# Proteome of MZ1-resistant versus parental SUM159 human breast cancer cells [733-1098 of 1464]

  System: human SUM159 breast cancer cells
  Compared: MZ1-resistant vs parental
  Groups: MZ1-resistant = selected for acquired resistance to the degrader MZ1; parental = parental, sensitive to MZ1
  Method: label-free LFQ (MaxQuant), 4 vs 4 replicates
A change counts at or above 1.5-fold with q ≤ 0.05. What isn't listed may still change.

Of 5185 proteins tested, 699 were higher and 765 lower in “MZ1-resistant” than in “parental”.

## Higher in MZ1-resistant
  KPNA3 [O00505] [1.9-fold, q=6e-06]
  CIT [O14578] [1.9-fold, q=8e-06]
  EIPR1 [Q53HC9] [1.9-fold, q=0.0001]
  LIMA1 [Q9UHB6] [1.9-fold, q=7e-07]
  TPX2 [Q9ULW0] [1.8-fold, q=7e-06]
  MED27 [Q6P2C8] [1.8-fold, q=0.03]
  GON7 [Q9BXV9] [1.8-fold, q=0.05]
  TPMT [P51580] [1.8-fold, q=5e-05]
  NOTCH2 [Q04721] [1.8-fold, q=0.03]
  MAVS [Q7Z434] [1.8-fold, q=1e-06]
  ASAP2 [O43150] [1.8-fold, q=0.0006]
  PKM [P14618] [1.8-fold, q=1e-07]
  UBE2H [P62256] [1.8-fold, q=0.001]
  LRRC57 [Q8N9N7] [1.8-fold, q=0.01]
  OCRL [Q01968] [1.8-fold, q=0.0005]
  SMARCC2 [Q8TAQ2] [1.8-fold, q=3e-05]
  MAP1S [Q66K74] [1.8-fold, q=4e-05]
  COPRS [Q9NQ92] [1.8-fold, q=0.01]
  TRIM3 [O75382] [1.8-fold, q=0.004]
  TAX1BP3 [O14907] [1.8-fold, q=7e-06]
  SPANXC/SPANXD [Q9NY87] [1.8-fold, q=0.0007]
  PITHD1 [Q9GZP4] [1.8-fold, q=3e-05]
  DNAAF10 [Q96MX6] [1.8-fold, q=0.008]
  VEZT [Q9HBM0] [1.8-fold, q=0.04]
  AP1S2 [P56377] [1.8-fold, q=0.01]
  NUTF2 [P61970] [1.8-fold, q=8e-06]
  VPS18 [Q9P253] [1.8-fold, q=0.0008]
  GNL3L [Q9NVN8] [1.8-fold, q=0.0002]
  RECQL [P46063] [1.8-fold, q=4e-07]
  CDK4 [P11802] [1.8-fold, q=6e-05]
  ZC3H18 [Q86VM9] [1.8-fold, q=4e-05]
  SH3GL1 [Q99961] [1.8-fold, q=5e-06]
  GABARAPL2 [P60520] [1.8-fold, q=0.007]
  ME2 [P23368] [1.8-fold, q=6e-06]
  STK38 [Q15208] [1.8-fold, q=0.001]
  DYNLRB1 [Q9NP97] [1.8-fold, q=0.003]
  BLMH [Q13867] [1.8-fold, q=2e-05]
  CARS2 [Q9HA77] [1.8-fold, q=0.0002]
  ADGRE5 [P48960] [1.8-fold, q=4e-05]
  NAPA [P54920] [1.8-fold, q=3e-06]
  RHOC [P08134] [1.8-fold, q=0.001]
  IGF2BP2 [Q9Y6M1] [1.8-fold, q=2e-05]
  ARMC10 [Q8N2F6] [1.8-fold, q=0.0006]
  PIN4 [Q9Y237] [1.8-fold, q=0.0005]
  DLGAP5 [Q15398] [1.8-fold, q=0.002]
  GATD3 [P0DPI2] [1.8-fold, q=0.004]
  PRNP [P04156] [1.8-fold, q=0.003]
  PLAA [Q9Y263] [1.8-fold, q=1e-06]
  UBL7 [Q96S82] [1.8-fold, q=0.004]
  RAB5C [P51148] [1.8-fold, q=2e-05]
  ACTN4 [O43707] [1.8-fold, q=2e-07]
  NUBPL [Q8TB37] [1.8-fold, q=0.006]
  PCCB [P05166] [1.8-fold, q=0.0007]
  MNAT1 [P51948] [1.8-fold, q=0.002]
  FAM107B [Q9H098] [1.8-fold, q=0.005]
  ABL1 [P00519] [1.8-fold, q=0.006]
  NAP1L1 [P55209] [1.8-fold, q=7e-06]
  ADI1 [Q9BV57] [1.8-fold, q=7e-06]
  SLC25A20 [O43772] [1.8-fold, q=0.001]
  LMNA [P02545] [1.8-fold, q=2e-07]
  NT5DC3 [Q86UY8] [1.8-fold, q=0.005]
  ESYT2 [A0FGR8] [1.8-fold, q=2e-05]
  ANKRD13A [Q8IZ07] [1.8-fold, q=4e-05]
  TUBB4B [P68371] [1.8-fold, q=0.0001]
  IL18 [Q14116] [1.8-fold, q=0.0003]
  TPD52L2 [O43399] [1.8-fold, q=4e-07]
  TPP2 [P29144] [1.8-fold, q=4e-06]
  LDAH [Q9H6V9] [1.8-fold, q=2e-05]
  FAM120C [Q9NX05] [1.8-fold, q=0.001]
  RNF7 [Q9UBF6] [1.8-fold, q=0.003]
  UFD1 [Q92890] [1.8-fold, q=1e-05]
  ARRB1 [P49407] [1.8-fold, q=0.01]
  CIRBP [Q14011] [1.8-fold, q=0.0002]
  FAM98B [Q52LJ0] [1.8-fold, q=2e-05]
  MYOF [Q9NZM1] [1.8-fold, q=2e-07]
  CD99L2 [Q8TCZ2] [1.8-fold, q=0.0004]
  PRKAR1A [P10644] [1.7-fold, q=6e-06]
  SPTBN1 [Q01082] [1.7-fold, q=1e-06]
  RTN4 [Q9NQC3] [1.7-fold, q=1e-05]
  PAIP2 [Q9BPZ3] [1.7-fold, q=0.007]
  NOCT [Q9UK39] [1.7-fold, q=0.04]
  SPAG5 [Q96R06] [1.7-fold, q=0.0001]
  DIABLO [Q9NR28] [1.7-fold, q=7e-06]
  EPS15L1 [Q9UBC2] [1.7-fold, q=6e-06]
  AKAP13 [Q12802] [1.7-fold, q=1e-05]
  COTL1 [Q14019] [1.7-fold, q=0.0001]
  RIOX1 [Q9H6W3] [1.7-fold, q=0.006]
  NUDCD3 [Q8IVD9] [1.7-fold, q=2e-05]
  PEA15 [Q15121] [1.7-fold, q=0.0009]
  CDK6 [Q00534] [1.7-fold, q=0.002]
  PIEZO1 [Q92508] [1.7-fold, q=5e-05]
  AP3M2 [P53677] [1.7-fold, q=0.03]
  TCF25 [Q9BQ70] [1.7-fold, q=0.0004]
  FKBP15 [Q5T1M5] [1.7-fold, q=0.002]
  CPNE1 [Q99829] [1.7-fold, q=2e-05]
  RANBP6 [O60518] [1.7-fold, q=0.006]
  SNX5 [Q9Y5X3] [1.7-fold, q=2e-05]
  ITGA3 [P26006] [1.7-fold, q=7e-05]
  SNAP23 [O00161] [1.7-fold, q=6e-05]
  TOP2A [P11388] [1.7-fold, q=1e-06]
  LPCAT3 [Q6P1A2] [1.7-fold, q=0.004]
  NARS1 [O43776] [1.7-fold, q=8e-07]
  MET [P08581] [1.7-fold, q=0.0008]
  KTN1 [Q86UP2] [1.7-fold, q=3e-07]
  IDH3G [P51553] [1.7-fold, q=0.0002]
  MAP7D3 [Q8IWC1] [1.7-fold, q=0.0002]
  VAPA [Q9P0L0] [1.7-fold, q=3e-05]
  SUPT5H [O00267] [1.7-fold, q=2e-05]
  EVI5 [O60447] [1.7-fold, q=0.001]
  GLOD4 [Q9HC38] [1.7-fold, q=8e-06]
  APOOL [Q6UXV4] [1.7-fold, q=5e-05]
  SH3BGRL [O75368] [1.7-fold, q=8e-06]
  GALNT1 [Q10472] [1.7-fold, q=0.0002]
  CLTB [P09497] [1.7-fold, q=7e-06]
  TTK [P33981] [1.7-fold, q=0.005]
  NEK9 [Q8TD19] [1.7-fold, q=0.0002]
  PALS1 [Q8N3R9] [1.7-fold, q=0.0007]
  KGD4 [P82909] [1.7-fold, q=0.0005]
  KIF20A [O95235] [1.7-fold, q=0.0005]
  CBR1 [P16152] [1.7-fold, q=3e-07]
  RMC1 [Q96DM3] [1.7-fold, q=0.005]
  PXN [P49023] [1.7-fold, q=8e-05]
  LPIN1 [Q14693] [1.7-fold, q=0.004]
  YWHAE [P62258] [1.7-fold, q=0.0002]
  TERF2IP [Q9NYB0] [1.7-fold, q=0.002]
  KIFC1 [Q9BW19] [1.7-fold, q=0.003]
  AFF4 [Q9UHB7] [1.7-fold, q=0.002]
  NAPG [Q99747] [1.7-fold, q=8e-06]
  OGDH [Q02218] [1.7-fold, q=8e-07]
  IVD [P26440] [1.7-fold, q=0.0001]
  RNASET2 [O00584] [1.7-fold, q=0.002]
  RAB21 [Q9UL25] [1.7-fold, q=8e-05]
  ALG2 [Q9H553] [1.7-fold, q=0.0002]
  TBC1D10B [Q4KMP7] [1.7-fold, q=0.004]
  PCYOX1 [Q9UHG3] [1.7-fold, q=9e-06]
  ANXA4 [P09525] [1.7-fold, q=6e-06]
  HSDL1 [Q3SXM5] [1.7-fold, q=0.004]
  FN3KRP [Q9HA64] [1.7-fold, q=0.003]
  VPS39 [Q96JC1] [1.7-fold, q=0.002]
  NENF [Q9UMX5] [1.7-fold, q=2e-06]
  SPRYD7 [Q5W111] [1.7-fold, q=0.001]
  L1RE1 [Q9UN81] [1.7-fold, q=0.0003]
  RAB27B [O00194] [1.7-fold, q=0.007]
  ACAT1 [P24752] [1.7-fold, q=2e-06]
  ANPEP [P15144] [1.7-fold, q=4e-07]
  MAST2 [Q6P0Q8] [1.7-fold, q=0.01]
  AKR1B10 [O60218] [1.7-fold, q=0.003]
  MAPRE3 [Q9UPY8] [1.7-fold, q=0.0005]
  CHMP1A [Q9HD42] [1.7-fold, q=0.0006]
  DNMBP [Q6XZF7] [1.7-fold, q=0.0003]
  ERP44 [Q9BS26] [1.7-fold, q=3e-06]
  SFXN3 [Q9BWM7] [1.7-fold, q=3e-05]
  SCO1 [O75880] [1.7-fold, q=0.001]
  SCLY [Q96I15] [1.7-fold, q=0.0007]
  SMARCA2 [P51531] [1.7-fold, q=0.001]
  SUGT1 [Q9Y2Z0] [1.7-fold, q=3e-06]
  DNM1L [O00429] [1.7-fold, q=5e-06]
  TSC2 [P49815] [1.7-fold, q=0.0001]
  ATP6AP1 [Q15904] [1.7-fold, q=0.0001]
  PURA [Q00577] [1.7-fold, q=2e-05]
  DHRS1 [Q96LJ7] [1.6-fold, q=0.008]
  ALDH3A2 [P51648] [1.6-fold, q=0.04]
  SLFN5 [Q08AF3] [1.6-fold, q=6e-05]
  SLC12A4 [Q9UP95] [1.6-fold, q=0.0003]
  AFG3L2 [Q9Y4W6] [1.6-fold, q=3e-05]
  MMGT1 [Q8N4V1] [1.6-fold, q=9e-05]
  OSBPL3 [Q9H4L5] [1.6-fold, q=3e-05]
  EFL1 [Q7Z2Z2] [1.6-fold, q=0.0002]
  FKBP1A [P62942] [1.6-fold, q=0.0002]
  ROCK1 [Q13464] [1.6-fold, q=0.0005]
  UMAD1 [C9J7I0] [1.6-fold, q=0.03]
  IQGAP1 [P46940] [1.6-fold, q=6e-07]
  PRKAA1 [Q13131] [1.6-fold, q=2e-05]
  MAPK1 [P28482] [1.6-fold, q=2e-05]
  DNM2 [P50570] [1.6-fold, q=2e-06]
  MFN2 [O95140] [1.6-fold, q=0.0003]
  UPP1 [Q16831] [1.6-fold, q=0.002]
  HIP1R [O75146] [1.6-fold, q=0.007]
  EPN1 [Q9Y6I3] [1.6-fold, q=0.0003]
  METTL16 [Q86W50] [1.6-fold, q=0.001]
  UBQLN1 [Q9UMX0] [1.6-fold, q=0.0004]
  TPRG1L [Q5T0D9] [1.6-fold, q=0.01]
  EIF3J [O75822] [1.6-fold, q=1e-06]

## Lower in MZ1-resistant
  NSMAF [Q92636] [2-fold, q=0.009]
  BRIX1 [Q8TDN6] [2-fold, q=0.0003]
  ATE1 [O95260] [2-fold, q=0.001]
  WDR3 [Q9UNX4] [2-fold, q=1e-05]
  PDCL [Q13371] [2-fold, q=0.0008]
  TKT [P29401] [2-fold, q=2e-06]
  CDK13 [Q14004] [1.9-fold, q=0.002]
  FNDC3B [Q53EP0] [1.9-fold, q=7e-05]
  SIL1 [Q9H173] [1.9-fold, q=0.0003]
  BID [P55957] [1.9-fold, q=1e-06]
  GATB [O75879] [1.9-fold, q=0.001]
  GTF2I [P78347] [1.9-fold, q=6e-07]
  SYNPO [Q8N3V7] [1.9-fold, q=3e-05]
  YIPF4 [Q9BSR8] [1.9-fold, q=0.002]
  ITGB5 [P18084] [1.9-fold, q=0.006]
  HSPE1 [P61604] [1.9-fold, q=0.0003]
  RTF2 [Q9BY42] [1.9-fold, q=0.03]
  SNRPE [P62304] [1.9-fold, q=0.0006]
  RBM19 [Q9Y4C8] [1.9-fold, q=0.01]
  ERBIN [Q96RT1] [1.9-fold, q=0.003]
  GPALPP1 [Q8IXQ4] [1.9-fold, q=0.0002]
  DUT [P33316] [1.9-fold, q=1e-06]
  TPT1 [P13693] [1.9-fold, q=4e-05]
  MLF2 [Q15773] [1.9-fold, q=0.03]
  DDOST [P39656] [1.9-fold, q=0.0004]
  BAZ1A [Q9NRL2] [1.9-fold, q=0.0002]
  UBXN1 [Q04323] [1.9-fold, q=0.0003]
  ACAD10 [Q6JQN1] [1.9-fold, q=0.006]
  STAT6 [P42226] [1.9-fold, q=0.0006]
  ARHGEF2 [Q92974] [1.9-fold, q=0.0007]
  PTPRE [P23469] [1.9-fold, q=0.005]
  LYAR [Q9NX58] [1.9-fold, q=3e-05]
  RBMX [P38159] [1.9-fold, q=0.0005]
  MIF [P14174] [1.9-fold, q=0.0003]
  MGAT1 [P26572] [1.9-fold, q=0.005]
  GFUS [Q13630] [1.9-fold, q=0.02]
  ITGAV [P06756] [1.9-fold, q=7e-06]
  USP19 [O94966] [1.9-fold, q=0.004]
  LTV1 [Q96GA3] [1.9-fold, q=0.0006]
  NNMT [P40261] [1.9-fold, q=7e-06]
  OSBPL11 [Q9BXB4] [1.9-fold, q=0.006]
  MIPEP [Q99797] [1.9-fold, q=2e-05]
  HNRNPD [Q14103] [1.9-fold, q=1e-06]
  THYN1 [Q9P016] [1.9-fold, q=0.0004]
  NOC4L [Q9BVI4] [1.9-fold, q=8e-05]
  MACROD1 [Q9BQ69] [1.9-fold, q=0.0003]
  CYC1 [P08574] [1.9-fold, q=2e-05]
  MTPN [P58546] [1.9-fold, q=5e-05]
  GRSF1 [Q12849] [1.9-fold, q=2e-05]
  NME1 [P15531] [1.9-fold, q=0.0003]
  LSM5 [Q9Y4Y9] [1.9-fold, q=0.0002]
  TBL1X [O60907] [1.9-fold, q=0.03]
  UQCRH/UQCRHL [P07919] [1.9-fold, q=0.003]
  SEC11C [Q9BY50] [1.9-fold, q=0.002]
  ANAPC5 [Q9UJX4] [1.9-fold, q=0.003]
  RBM3 [P98179] [1.9-fold, q=2e-05]
  SLC25A19 [Q9HC21] [1.9-fold, q=0.004]
  MRC2 [Q9UBG0] [1.9-fold, q=0.005]
  INTS5 [Q6P9B9] [1.9-fold, q=0.02]
  DNAJC10 [Q8IXB1] [1.9-fold, q=0.0001]
  COX5A [P20674] [1.9-fold, q=0.003]
  COL12A1 [Q99715] [1.9-fold, q=2e-06]
  RAF1 [P04049] [1.9-fold, q=0.0008]
  GNL1 [P36915] [1.8-fold, q=1e-05]
  LMNB1 [P20700] [1.8-fold, q=3e-07]
  USP36 [Q9P275] [1.8-fold, q=0.009]
  TMEM33 [P57088] [1.8-fold, q=0.0007]
  NDUFA4 [O00483] [1.8-fold, q=0.0005]
  TBL1XR1 [Q9BZK7] [1.8-fold, q=3e-06]
  STBD1 [O95210] [1.8-fold, q=0.002]
  PIGU [Q9H490] [1.8-fold, q=0.02]
  PNPLA8 [Q9NP80] [1.8-fold, q=0.002]
  LBR [Q14739] [1.8-fold, q=7e-06]
  SEMA3C [Q99985] [1.8-fold, q=0.0002]
  COG8 [Q96MW5] [1.8-fold, q=0.01]
  CAD [P27708] [1.8-fold, q=5e-07]
  AGAP3 [Q96P47] [1.8-fold, q=0.008]
  WIPF1 [O43516] [1.8-fold, q=0.0002]
  RBM12B [Q8IXT5] [1.8-fold, q=0.0002]
  EIF2A [Q9BY44] [1.8-fold, q=4e-07]
  ARPC1A [Q92747] [1.8-fold, q=1e-05]
  CNTNAP1 [P78357] [1.8-fold, q=2e-05]
  FAT1 [Q14517] [1.8-fold, q=0.0004]
  BANF1 [O75531] [1.8-fold, q=0.0003]
  NAMPT [P43490] [1.8-fold, q=1e-06]
  UGGT2 [Q9NYU1] [1.8-fold, q=0.004]
  IRF2BP2 [Q7Z5L9] [1.8-fold, q=5e-05]
  FAM162A [Q96A26] [1.8-fold, q=0.0008]
  TBC1D10A [Q9BXI6] [1.8-fold, q=0.02]
  QRICH1 [Q2TAL8] [1.8-fold, q=9e-05]
  SP100 [P23497] [1.8-fold, q=0.004]
  IQSEC2 [Q5JU85] [1.8-fold, q=0.003]
  TFB1M [Q8WVM0] [1.8-fold, q=0.0002]
  SNRPD1 [P62314] [1.8-fold, q=0.007]
  AP1G2 [O75843] [1.8-fold, q=0.002]
  NAB2 [Q15742] [1.8-fold, q=0.004]
  PTBP2 [Q9UKA9] [1.8-fold, q=0.03]
  HMGB1/HMGB1P1 [P09429] [1.8-fold, q=6e-05]
  NCKIPSD [Q9NZQ3] [1.8-fold, q=0.03]
  GBE1 [Q04446] [1.8-fold, q=4e-06]
  LAMP1 [P11279] [1.8-fold, q=0.008]
  AFG2B [Q9BVQ7] [1.8-fold, q=0.0003]
  ACAT2 [Q9BWD1] [1.8-fold, q=7e-06]
  MICALL1 [Q8N3F8] [1.8-fold, q=0.0005]
  BTN2A1/BTN2A2 [Q7KYR7] [1.8-fold, q=0.01]
  SELENBP1 [Q13228] [1.8-fold, q=0.0002]
  SQOR [Q9Y6N5] [1.8-fold, q=8e-07]
  ERAP2 [Q6P179] [1.8-fold, q=0.0004]
  PRCP [P42785] [1.8-fold, q=0.009]
  PANX1 [Q96RD7] [1.8-fold, q=0.02]
  AAAS [Q9NRG9] [1.8-fold, q=0.0001]
  EMG1 [Q92979] [1.8-fold, q=0.005]
  TOP2B [Q02880] [1.8-fold, q=9e-06]
  H1-10 [Q92522] [1.8-fold, q=3e-05]
  LRCH1 [Q9Y2L9] [1.8-fold, q=0.001]
  TIA1 [P31483] [1.8-fold, q=0.0003]
  PDIA5 [Q14554] [1.8-fold, q=0.0004]
  MRPS23 [Q9Y3D9] [1.8-fold, q=0.0003]
  SEC11A [P67812] [1.8-fold, q=0.007]
  HDGF [P51858] [1.8-fold, q=2e-06]
  RPS18 [P62269] [1.8-fold, q=0.004]
  MRPL33 [O75394] [1.8-fold, q=0.001]
  UQCRQ [O14949] [1.8-fold, q=0.004]
  RPS9 [P46781] [1.8-fold, q=3e-06]
  RPL26L1/RPL26 [Q9UNX3] [1.8-fold, q=0.0005]
  DNAJC17 [Q9NVM6] [1.8-fold, q=0.01]
  QKI [Q96PU8] [1.8-fold, q=2e-06]
  MRPL21 [Q7Z2W9] [1.8-fold, q=0.003]
  BASP1 [P80723] [1.7-fold, q=0.02]
  NUP58 [Q9BVL2] [1.7-fold, q=6e-05]
  CASP6 [P55212] [1.7-fold, q=0.0009]
  LIG1 [P18858] [1.7-fold, q=0.002]
  DDX39A [O00148] [1.7-fold, q=3e-05]
  ABRACL [Q9P1F3] [1.7-fold, q=0.001]
  PTDSS1 [P48651] [1.7-fold, q=0.0004]
  ELOA [Q14241] [1.7-fold, q=0.006]
  RBM47 [A0AV96] [1.7-fold, q=0.01]
  NME2/NME2P1 [P22392] [1.7-fold, q=0.0002]
  IPO11 [Q9UI26] [1.7-fold, q=4e-05]
  ENOPH1 [Q9UHY7] [1.7-fold, q=0.0002]
  HSPA1B/HSPA1A [P0DMV9] [1.7-fold, q=4e-06]
  COPS7B [Q9H9Q2] [1.7-fold, q=0.007]
  DARS2 [Q6PI48] [1.7-fold, q=0.004]
  EARS2 [Q5JPH6] [1.7-fold, q=0.005]
  MRPS22 [P82650] [1.7-fold, q=8e-05]
  CISD2 [Q8N5K1] [1.7-fold, q=4e-06]
  MOB1A [Q9H8S9] [1.7-fold, q=0.004]
  HERC1 [Q15751] [1.7-fold, q=0.03]
  RPL15 [P61313] [1.7-fold, q=0.001]
  SRSF3 [P84103] [1.7-fold, q=0.0004]
  PPID [Q08752] [1.7-fold, q=3e-05]
  PYCR2 [Q96C36] [1.7-fold, q=0.0001]
  HEBP2 [Q9Y5Z4] [1.7-fold, q=3e-05]
  TMEM132A [Q24JP5] [1.7-fold, q=0.001]
  CUL7 [Q14999] [1.7-fold, q=0.03]
  SKIC2 [Q15477] [1.7-fold, q=0.02]
  DCPS [Q96C86] [1.7-fold, q=1e-05]
  COA7 [Q96BR5] [1.7-fold, q=0.0008]
  RWDD4 [Q6NW29] [1.7-fold, q=0.0002]
  MMP2 [P08253] [1.7-fold, q=0.02]
  STT3A [P46977] [1.7-fold, q=4e-05]
  PIK3R1 [P27986] [1.7-fold, q=0.002]
  HMGB2 [P26583] [1.7-fold, q=0.004]
  TNS3 [Q68CZ2] [1.7-fold, q=4e-05]
  CD109 [Q6YHK3] [1.7-fold, q=6e-07]
  NAXE [Q8NCW5] [1.7-fold, q=0.0004]
  PTGS1 [P23219] [1.7-fold, q=0.001]
  EIF4A2 [Q14240] [1.7-fold, q=0.001]
  SF3B6 [Q9Y3B4] [1.7-fold, q=8e-05]
  LAMP2 [P13473] [1.7-fold, q=0.009]
  STT3B [Q8TCJ2] [1.7-fold, q=0.0001]
  SMAP2 [Q8WU79] [1.7-fold, q=0.03]
  RBM39 [Q14498] [1.7-fold, q=1e-06]
  COX7A2 [P14406] [1.7-fold, q=0.0004]
  PRPF38A [Q8NAV1] [1.7-fold, q=0.007]
  MADD [Q8WXG6] [1.7-fold, q=0.002]
  RPTOR [Q8N122] [1.7-fold, q=0.02]
  FAS [P25445] [1.7-fold, q=0.009]
  TAMM41 [Q96BW9] [1.7-fold, q=0.003]
  ASCC1 [Q8N9N2] [1.7-fold, q=0.0006]
  ERCC3 [P19447] [1.7-fold, q=0.01]
  PTPN12 [Q05209] [1.7-fold, q=0.007]
  ATG12 [O94817] [1.7-fold, q=0.03]